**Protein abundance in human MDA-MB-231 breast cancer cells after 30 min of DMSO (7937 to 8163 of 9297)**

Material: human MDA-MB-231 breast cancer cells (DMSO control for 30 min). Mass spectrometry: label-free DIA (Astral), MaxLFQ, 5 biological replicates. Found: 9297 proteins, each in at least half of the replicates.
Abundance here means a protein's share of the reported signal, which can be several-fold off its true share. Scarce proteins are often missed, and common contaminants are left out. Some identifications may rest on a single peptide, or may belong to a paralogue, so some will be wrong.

ASNSD1 (Asparagine synthetase domain-containing protein 1) [Q9NWL6]: 1.7 ppm; MUS81 (Structure-specific endonuclease subunit MUS81) [Q96NY9]: 1.7 ppm; TMEM69 (Transmembrane protein 69) [Q5SWH9]: 1.7 ppm, found in 3 of 5; PUSL1 (tRNA pseudouridine synthase-like 1) [Q8N0Z8]: 1.7 ppm; INO80B (INO80 complex subunit B) [Q9C086]: 1.7 ppm; DPCD (Protein DPCD) [Q9BVM2]: 1.7 ppm; EXPH5 (Exophilin-5) [Q8NEV8]: 1.7 ppm, found in 4 of 5; ZBTB20 (Zinc finger and BTB domain-containing protein 20) [Q9HC78]: 1.7 ppm; NRG1 (Pro-neuregulin-1, membrane-bound isoform) [Q02297]: 1.7 ppm; PLXNB3 (Plexin-B3) [Q9ULL4]: 1.7 ppm; AIG1 (Androgen-induced gene 1 protein) [Q9NVV5]: 1.7 ppm; GPATCH2 (G patch domain-containing protein 2) [Q9NW75]: 1.6 ppm; SLC35F5 (Solute carrier family 35 member F5) [Q8WV83]: 1.6 ppm; FIZ1 (Flt3-interacting zinc finger protein 1) [Q96SL8]: 1.6 ppm; USP38 (Ubiquitin carboxyl-terminal hydrolase 38) [Q8NB14]: 1.6 ppm; TINF2 (TERF1-interacting nuclear factor 2) [Q9BSI4]: 1.6 ppm; PIGB (GPI alpha-1,2-mannosyltransferase 3) [Q92521]: 1.6 ppm; CEP290 (Centrosomal protein of 290 kDa) [O15078]: 1.6 ppm; C19orf47 (Uncharacterized protein C19orf47) [Q8N9M1]: 1.6 ppm; OLFML2A (Olfactomedin-like protein 2A) [Q68BL7]: 1.6 ppm; PTPN4 (Tyrosine-protein phosphatase non-receptor type 4) [P29074]: 1.6 ppm, found in 4 of 5; FAM221A (Protein FAM221A) [A4D161]: 1.6 ppm; SINHCAF (SIN3-HDAC complex-associated factor) [Q9NP50]: 1.6 ppm; DNAJC30 (DnaJ homolog subfamily C member 30, mitochondrial) [Q96LL9]: 1.6 ppm; PGGHG (Protein-glucosylgalactosylhydroxylysine glucosidase) [Q32M88]: 1.6 ppm; CCHCR1 (Coiled-coil alpha-helical rod protein 1) [Q8TD31]: 1.6 ppm; GPCPD1 (Glycerophosphocholine phosphodiesterase GPCPD1) [Q9NPB8]: 1.6 ppm; SUPT20H (Transcription factor SPT20 homolog) [Q8NEM7]: 1.6 ppm; ALKBH2 (DNA oxidative demethylase ALKBH2) [Q6NS38]: 1.6 ppm.
ZNF668 (Zinc finger protein 668) [Q96K58]: 1.6 ppm; ARSD (Arylsulfatase D) [P51689]: 1.6 ppm, found in 4 of 5; SLC9A8 (Sodium/hydrogen exchanger 8) [Q9Y2E8]: 1.6 ppm; ZBTB40 (Zinc finger and BTB domain-containing protein 40) [Q9NUA8]: 1.6 ppm; L3MBTL3 (Lethal(3)malignant brain tumor-like protein 3) [Q96JM7]: 1.6 ppm; KMT2D (Histone-lysine N-methyltransferase 2D) [O14686]: 1.6 ppm; RAC3 (Ras-related C3 botulinum toxin substrate 3) [P60763]: 1.6 ppm; MAST3 (Microtubule-associated serine/threonine-protein kinase 3) [O60307]: 1.6 ppm; POLK (DNA polymerase kappa) [Q9UBT6]: 1.6 ppm; DPF3 (Zinc finger protein DPF3) [Q92784]: 1.6 ppm; SLC38A7 (Sodium-coupled neutral amino acid transporter 7) [Q9NVC3]: 1.6 ppm; PRKAA2 (5'-AMP-activated protein kinase catalytic subunit alpha-2) [P54646]: 1.6 ppm; MRTFA (Myocardin-related transcription factor A) [Q969V6]: 1.6 ppm; DEPDC5 (GATOR1 complex protein DEPDC5) [O75140]: 1.6 ppm; TEX261 (Protein TEX261) [Q6UWH6]: 1.6 ppm; CYREN (Cell cycle regulator of non-homologous end joining) [Q9BWK5]: 1.6 ppm; ITPR1 (Inositol 1,4,5-trisphosphate-gated calcium channel ITPR1) [Q14643]: 1.6 ppm; MERTK (Tyrosine-protein kinase Mer) [Q12866]: 1.6 ppm; CHMP4C (Charged multivesicular body protein 4c) [Q96CF2]: 1.6 ppm; SENP2 (Sentrin-specific protease 2) [Q9HC62]: 1.6 ppm; ERICH1 (Glutamate-rich protein 1) [Q86X53]: 1.6 ppm; PEX2 (Peroxisome biogenesis factor 2) [P28328]: 1.6 ppm; DXO (Decapping and exoribonuclease protein) [O77932]: 1.6 ppm; CA9 (Carbonic anhydrase 9) [Q16790]: 1.6 ppm; ZBED1 (E3 SUMO-protein ligase ZBED1) [O96006]: 1.6 ppm; SLC2A13 (Proton myo-inositol cotransporter) [Q96QE2]: 1.6 ppm, found in 4 of 5; METTL8 (tRNA N(3)-cytidine methyltransferase METTL8, mitochondrial) [Q9H825]: 1.6 ppm; MTFR2 (Mitochondrial fission regulator 2) [Q6P444]: 1.6 ppm; SLC2A8 (Solute carrier family 2, facilitated glucose transporter member 8) [Q9NY64]: 1.6 ppm, found in 4 of 5.
TRPM4 (Transient receptor potential cation channel subfamily M member 4) [Q8TD43]: 1.6 ppm; CAMKMT (Calmodulin-lysine N-methyltransferase) [Q7Z624]: 1.6 ppm; SCN5A (Sodium channel protein type 5 subunit alpha) [Q14524]: 1.6 ppm; MYO3B (Myosin-IIIb) [Q8WXR4]: 1.6 ppm; PASK (PAS domain-containing serine/threonine-protein kinase) [Q96RG2]: 1.6 ppm; GTF2IRD1 (General transcription factor II-I repeat domain-containing protein 1) [Q9UHL9]: 1.6 ppm; PRELID3B (PRELI domain containing protein 3B) [Q9Y3B1]: 1.6 ppm; LRRK1 (Leucine-rich repeat serine/threonine-protein kinase 1) [Q38SD2]: 1.6 ppm; FZR1 (Fizzy-related protein homolog) [Q9UM11]: 1.6 ppm; KMT2E (Inactive histone-lysine N-methyltransferase 2E) [Q8IZD2]: 1.6 ppm; KAT2B (Histone acetyltransferase KAT2B) [Q92831]: 1.6 ppm, found in 4 of 5; SMIM8 (Small integral membrane protein 8) [Q96KF7]: 1.6 ppm; B4GALT4 (Beta-1,4-galactosyltransferase 4) [O60513]: 1.6 ppm, found in 4 of 5; DMTF1 (Cyclin-D-binding Myb-like transcription factor 1) [Q9Y222]: 1.5 ppm, found in 4 of 5; PDE8B (High affinity cAMP-specific and IBMX-insensitive 3',5'-cyclic phosphodiesterase 8B) [O95263]: 1.5 ppm, found in 3 of 5; KMT5A (N-lysine methyltransferase KMT5A) [Q9NQR1]: 1.5 ppm; FPR1 (fMet-Leu-Phe receptor) [P21462]: 1.5 ppm; RPL39/RPL39P5 (Large ribosomal subunit protein eL39) [P62891]: 1.5 ppm, found in 4 of 5; FMN1 (Formin-1) [Q68DA7]: 1.5 ppm; DENND2D (DENN domain-containing protein 2D) [Q9H6A0]: 1.5 ppm; FBXL8 (F-box/LRR-repeat protein 8) [Q96CD0]: 1.5 ppm; MAF1 (Repressor of RNA polymerase III transcription MAF1 homolog) [Q9H063]: 1.5 ppm; TATDN3 (Deoxyribonuclease TATDN3) [Q17R31]: 1.5 ppm; PIK3C2B (Phosphatidylinositol 4-phosphate 3-kinase C2 domain-containing subunit beta) [O00750]: 1.5 ppm; ETV1 (ETS translocation variant 1) [P50549]: 1.5 ppm; SNX29 (Sorting nexin-29) [Q8TEQ0]: 1.5 ppm; FAM200C (Protein FAM200C) [Q8IZ13]: 1.5 ppm; PAN2 (PAN2-PAN3 deadenylation complex catalytic subunit PAN2) [Q504Q3]: 1.5 ppm; JMJD8 (JmjC domain-containing protein 8) [Q96S16]: 1.5 ppm.
SKIC3 (Superkiller complex protein 3) [Q6PGP7]: 1.5 ppm; RFNG (Beta-1,3-N-acetylglucosaminyltransferase radical fringe) [Q9Y644]: 1.5 ppm; RFX7 (DNA-binding protein RFX7) [Q2KHR2]: 1.5 ppm; CD83 (CD83 antigen) [Q01151]: 1.5 ppm, found in 4 of 5; MAP3K1 (Mitogen-activated protein kinase kinase kinase 1) [Q13233]: 1.5 ppm; HGSNAT (Heparan-alpha-glucosaminide N-acetyltransferase) [Q68CP4]: 1.5 ppm; RGPD5 (RANBP2-like and GRIP domain-containing protein 5/6) [Q99666]: 1.5 ppm; CEP57 (Centrosomal protein of 57 kDa) [Q86XR8]: 1.5 ppm; GAREM1 (GRB2-associated and regulator of MAPK protein 1) [Q9H706]: 1.5 ppm; C9orf72 (Guanine nucleotide exchange factor C9orf72) [Q96LT7]: 1.5 ppm; CLDN4 (Claudin-4) [O14493]: 1.5 ppm; ICA1 (Islet cell autoantigen 1) [Q05084]: 1.5 ppm; TRIM65 (E3 ubiquitin-protein ligase TRIM65) [Q6PJ69]: 1.5 ppm; SYTL2 (Synaptotagmin-like protein 2) [Q9HCH5]: 1.5 ppm; UBE2Q2 (Ubiquitin-conjugating enzyme E2 Q2) [Q8WVN8]: 1.5 ppm; AGAP1 (Arf-GAP with GTPase, ANK repeat and PH domain-containing protein 1) [Q9UPQ3]: 1.5 ppm; OSBP2 (Oxysterol-binding protein 2) [Q969R2]: 1.5 ppm, found in 4 of 5; INO80E (INO80 complex subunit E) [Q8NBZ0]: 1.5 ppm; SNRK (SNF-related serine/threonine-protein kinase) [Q9NRH2]: 1.5 ppm; FBXO42 (F-box only protein 42) [Q6P3S6]: 1.5 ppm; VEGFC (Vascular endothelial growth factor C) [P49767]: 1.5 ppm; TRAPPC14 (Trafficking protein particle complex subunit 14) [Q8WVR3]: 1.5 ppm; ENOX2 (Ecto-NOX disulfide-thiol exchanger 2) [Q16206]: 1.5 ppm; SRPX (Sushi repeat-containing protein SRPX) [P78539]: 1.5 ppm; MCRIP2 (MAPK regulated corepressor interacting protein 2) [Q9BUT9]: 1.5 ppm; ESRP2 (Epithelial splicing regulatory protein 2) [Q9H6T0]: 1.5 ppm; UBN2 (Ubinuclein-2) [Q6ZU65]: 1.5 ppm; RAD54L (DNA repair and recombination protein RAD54-like) [Q92698]: 1.5 ppm; AIF1L (Allograft inflammatory factor 1-like) [Q9BQI0]: 1.5 ppm.
TARS3 (Threonine--tRNA ligase 2, cytoplasmic) [A2RTX5]: 1.5 ppm, found in 3 of 5; BRMS1 (Breast cancer metastasis-suppressor 1) [Q9HCU9]: 1.5 ppm; CEP128 (Centrosomal protein of 128 kDa) [Q6ZU80]: 1.5 ppm; HERC3 (Probable E3 ubiquitin-protein ligase HERC3) [Q15034]: 1.5 ppm; SKI (Ski oncogene) [P12755]: 1.5 ppm; PPP2R3C (Serine/threonine-protein phosphatase 2A regulatory subunit B'' subunit gamma) [Q969Q6]: 1.5 ppm; CRY1 (Cryptochrome-1) [Q16526]: 1.5 ppm; SH3BP5 (SH3 domain-binding protein 5) [O60239]: 1.5 ppm; E2F5 (Transcription factor E2F5) [Q15329]: 1.5 ppm; FRRS1 (Ferric-chelate reductase 1) [Q6ZNA5]: 1.5 ppm; SLC25A26 (Mitochondrial S-adenosylmethionine carrier protein) [Q70HW3]: 1.5 ppm, found in 4 of 5; AOC3 (Amine oxidase [copper-containing] 3) [Q16853]: 1.5 ppm; PRDM15 (PR domain zinc finger protein 15) [P57071]: 1.5 ppm; KCTD7 (BTB/POZ domain-containing protein KCTD7) [Q96MP8]: 1.5 ppm; RNF185 (E3 ubiquitin-protein ligase RNF185) [Q96GF1]: 1.5 ppm, found in 3 of 5; ULK1 (Serine/threonine-protein kinase ULK1) [O75385]: 1.5 ppm; TNFAIP3 (Tumor necrosis factor alpha-induced protein 3) [P21580]: 1.5 ppm; DPH7 (Diphthine methyltransferase) [Q9BTV6]: 1.5 ppm; ZBTB7B (Zinc finger and BTB domain-containing protein 7B) [O15156]: 1.5 ppm; RRAGD (Ras-related GTP-binding protein D) [Q9NQL2]: 1.5 ppm, found in 3 of 5; CPS1 (Carbamoyl-phosphate synthase [ammonia], mitochondrial) [P31327]: 1.4 ppm; PUS10 (tRNA pseudouridine synthase Pus10) [Q3MIT2]: 1.4 ppm; ZNF34 (Zinc finger protein 34) [Q8IZ26]: 1.4 ppm, found in 4 of 5; TAPBPL (Tapasin-related protein) [Q9BX59]: 1.4 ppm; ZNF507 (Zinc finger protein 507) [Q8TCN5]: 1.4 ppm; CCNE1 (G1/S-specific cyclin-E1) [P24864]: 1.4 ppm; GPRASP2 (G-protein coupled receptor-associated sorting protein 2) [Q96D09]: 1.4 ppm; LMF1 (Lipase maturation factor 1) [Q96S06]: 1.4 ppm; PDP2 ([Pyruvate dehydrogenase [acetyl-transferring]]-phosphatase 2, mitochondrial) [Q9P2J9]: 1.4 ppm.
MARCHF7 (E3 ubiquitin-protein ligase MARCHF7) [Q9H992]: 1.4 ppm; USP43 (Ubiquitin carboxyl-terminal hydrolase 43) [Q70EL4]: 1.4 ppm; ID1 (DNA-binding protein inhibitor ID-1) [P41134]: 1.4 ppm; SCAND1 (SCAN domain-containing protein 1) [P57086]: 1.4 ppm; INPP5A (Inositol polyphosphate-5-phosphatase A) [Q14642]: 1.4 ppm; BCORL1 (BCL-6 corepressor-like protein 1) [Q5H9F3]: 1.4 ppm; MAOB (Amine oxidase [flavin-containing] B) [P27338]: 1.4 ppm; ARHGEF35 (Rho guanine nucleotide exchange factor 35) [A5YM69]: 1.4 ppm; SLC29A2 (Equilibrative nucleoside transporter 2) [Q14542]: 1.4 ppm, found in 4 of 5; HSF2 (Heat shock factor protein 2) [Q03933]: 1.4 ppm, found in 4 of 5; ZFAND2B (AN1-type zinc finger protein 2B) [Q8WV99]: 1.4 ppm; BCOR (BCL-6 corepressor) [Q6W2J9]: 1.4 ppm; PDE8A (High affinity cAMP-specific and IBMX-insensitive 3',5'-cyclic phosphodiesterase 8A) [O60658]: 1.4 ppm; NAB1 (NGFI-A-binding protein 1) [Q13506]: 1.4 ppm; ZNF768 (Zinc finger protein 768) [Q9H5H4]: 1.4 ppm; BMAL1 (Basic helix-loop-helix ARNT-like protein 1) [O00327]: 1.4 ppm; TATDN2 (3'-5' RNA nuclease TATDN2) [Q93075]: 1.4 ppm; EPC1 (Enhancer of polycomb homolog 1) [Q9H2F5]: 1.4 ppm; JADE3 (Protein Jade-3) [Q92613]: 1.4 ppm; THAP11 (THAP domain-containing protein 11) [Q96EK4]: 1.4 ppm; TIAM1 (Rho guanine nucleotide exchange factor TIAM1) [Q13009]: 1.4 ppm; CGRRF1 (Cell growth regulator with RING finger domain protein 1) [Q99675]: 1.4 ppm; CEP120 (Centrosomal protein of 120 kDa) [Q8N960]: 1.4 ppm; MAMDC2 (MAM domain-containing protein 2) [Q7Z304]: 1.4 ppm; SEPHS2 (Selenide, water dikinase 2) [Q99611]: 1.4 ppm; TSPAN13 (Tetraspanin-13) [O95857]: 1.4 ppm; KXD1 (KxDL motif-containing protein 1) [Q9BQD3]: 1.4 ppm; LATS2 (Serine/threonine-protein kinase LATS2) [Q9NRM7]: 1.4 ppm; ZNF865 (Zinc finger protein 865) [P0CJ78]: 1.4 ppm.
LTBP1 (Latent-transforming growth factor beta-binding protein 1) [Q14766]: 1.4 ppm; HYCC2 (Hyccin 2) [Q8IXS8]: 1.4 ppm; HSPA12A (Heat shock 70 kDa protein 12A) [O43301]: 1.4 ppm; VIL1 (Villin-1) [P09327]: 1.4 ppm, found in 3 of 5; RUNDC1 (RUN domain-containing protein 1) [Q96C34]: 1.4 ppm; PRR3 (Proline-rich protein 3) [P79522]: 1.4 ppm; CDON (Cell adhesion molecule-related/down-regulated by oncogenes) [Q4KMG0]: 1.4 ppm; SLC7A11 (Cystine/glutamate transporter) [Q9UPY5]: 1.4 ppm; SREBF1 (Sterol regulatory element-binding protein 1) [P36956]: 1.4 ppm; LY75 (Lymphocyte antigen 75) [O60449]: 1.4 ppm; AKIP1 (A-kinase-interacting protein 1) [Q9NQ31]: 1.4 ppm; ST6GALNAC4 (Alpha-N-acetyl-neuraminyl-2,3-beta-galactosyl-1,3-N-acetyl-galactosaminide alpha-2,6-sialyltransferase) [Q9H4F1]: 1.4 ppm; PPDPF (Pancreatic progenitor cell differentiation and proliferation factor) [Q9H3Y8]: 1.4 ppm; SLC49A4 (Solute carrier family 49 member 4) [Q96SL1]: 1.4 ppm; ITGB1BP1 (Integrin beta-1-binding protein 1) [O14713]: 1.4 ppm; MAP3K21 (Mitogen-activated protein kinase kinase kinase 21) [Q5TCX8]: 1.4 ppm; JMJD7 (Bifunctional peptidase and (3S)-lysyl hydroxylase JMJD7) [P0C870]: 1.4 ppm; EME1 (Structure-specific endonuclease subunit EME1) [Q96AY2]: 1.4 ppm; PLCL2 (Inactive phospholipase C-like protein 2) [Q9UPR0]: 1.4 ppm; ABCA1 (Phospholipid-transporting ATPase ABCA1) [O95477]: 1.4 ppm; CLN8 (Protein CLN8) [Q9UBY8]: 1.4 ppm; NPRL2 (GATOR1 complex protein NPRL2) [Q8WTW4]: 1.4 ppm; MAP3K5 (Mitogen-activated protein kinase kinase kinase 5) [Q99683]: 1.4 ppm; ASXL2 (Putative Polycomb group protein ASXL2) [Q76L83]: 1.4 ppm; C4BPB (C4b-binding protein beta chain) [P20851]: 1.3 ppm, found in 4 of 5; DUSP6 (Dual specificity protein phosphatase 6) [Q16828]: 1.3 ppm; CSPP1 (Centrosome and spindle pole-associated protein 1) [Q1MSJ5]: 1.3 ppm; ADNP2 (Activity-dependent neuroprotector homeobox protein 2) [Q6IQ32]: 1.3 ppm; STYX (Serine/threonine/tyrosine-interacting protein) [Q8WUJ0]: 1.3 ppm.
MEX3C (RNA-binding E3 ubiquitin-protein ligase MEX3C) [Q5U5Q3]: 1.3 ppm, found in 4 of 5; ZNF277 (Zinc finger protein 277) [Q9NRM2]: 1.3 ppm; IDUA (Alpha-L-iduronidase) [P35475]: 1.3 ppm; SUPT3H (Transcription initiation protein SPT3 homolog) [O75486]: 1.3 ppm; FBXO9 (F-box only protein 9) [Q9UK97]: 1.3 ppm; PCGF1 (Polycomb group RING finger protein 1) [Q9BSM1]: 1.3 ppm; ZBTB14 (Zinc finger and BTB domain-containing protein 14) [O43829]: 1.3 ppm; STOML1 (Stomatin-like protein 1) [Q9UBI4]: 1.3 ppm; ZBTB10 (Zinc finger and BTB domain-containing protein 10) [Q96DT7]: 1.3 ppm, found in 4 of 5; MACIR (Macrophage immunometabolism regulator) [Q96GV9]: 1.3 ppm; BTBD8 (BTB/POZ domain-containing protein 8) [Q5XKL5]: 1.3 ppm; ZNF100 (Zinc finger protein 100) [Q8IYN0]: 1.3 ppm; ANKRD13D (Ankyrin repeat domain-containing protein 13D) [Q6ZTN6]: 1.3 ppm; BBS4 (BBSome complex member BBS4) [Q96RK4]: 1.3 ppm, found in 4 of 5; HACD1 (Very-long-chain (3R)-3-hydroxyacyl-CoA dehydratase 1) [B0YJ81]: 1.3 ppm; RAB38 (Ras-related protein Rab-38) [P57729]: 1.3 ppm; CTF1 (Cardiotrophin-1) [Q16619]: 1.3 ppm; ZNF672 (Zinc finger protein 672) [Q499Z4]: 1.3 ppm; GALNT11 (Polypeptide N-acetylgalactosaminyltransferase 11) [Q8NCW6]: 1.3 ppm; GJA1 (Gap junction alpha-1 protein) [P17302]: 1.3 ppm; VCPKMT (Protein N-lysine methyltransferase METTL21D) [Q9H867]: 1.3 ppm; RAB28 (Ras-related protein Rab-28) [P51157]: 1.3 ppm; IGF1R (Insulin-like growth factor 1 receptor) [P08069]: 1.3 ppm; DNAJB5 (DnaJ homolog subfamily B member 5) [O75953]: 1.3 ppm.